PC 20:4_18:0

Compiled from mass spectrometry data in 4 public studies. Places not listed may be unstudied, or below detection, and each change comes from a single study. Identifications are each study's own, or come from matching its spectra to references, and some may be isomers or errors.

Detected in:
- U2OS cells (Homo sapiens) [1 study]
- mPDAC1 cells (Mus musculus) [1 study]
- pancreatic cancer cells (Mus musculus) [1 study]
- blood serum (Mus musculus) [1 study]
- feces (Mus musculus) [1 study]
- CD8+ T cells (Mus musculus) [1 study]

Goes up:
- low-fiber purified diet vs chow, both with anti-PD-1, in serum of female C57BL/6J mice bearing subcutaneous tumors: 2.2x (n=8)
- lipid-depleted vs lipid-replete serum, in RPMI, in KrasG12D; Trp53-null mouse pancreatic ductal adenocarcinoma cells (mPDAC1) cultured in RPMI-1640: 1.7x (n=3)

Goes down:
- grain-based chow vs low-fiber purified diet, both with anti-PD-1, in feces of female C57BL/6J mice bearing subcutaneous tumors: 200x (n=6)
- high-cellulose purified diet with 8% inulin vs low-fiber purified diet, both with anti-PD-1, in feces of female C57BL/6J mice bearing subcutaneous tumors: 7.8x (n=6)
- alpha-eleostearic acid (50 uM, 24 h) vs vehicle, in RPMI, in mouse pancreatic ductal adenocarcinoma mPDAC1 cells cultured in RPMI: 3.4x (n=3)
- alpha-eleostearic acid (50 uM, 24 h) vs vehicle, in TIFM, in mouse pancreatic ductal adenocarcinoma mPDAC1 cells cultured in tumor interstitial fluid medium (TIFM): 2.5x (n=3)
- alpha-eleostearic acid (50 uM, 24 h) vs vehicle, in TIFM plus arginine, in mouse pancreatic ductal adenocarcinoma mPDAC1 cells cultured in TIFM supplemented with arginine (1.149 mM): 1.6x (n=3)
- tung oil-BSA vs fatty acid-free BSA, cells in TIFM, in mouse mPDAC1 pancreatic cancer cells cultured in TIFM (tumor interstitial fluid medium): 1.5x (n=3)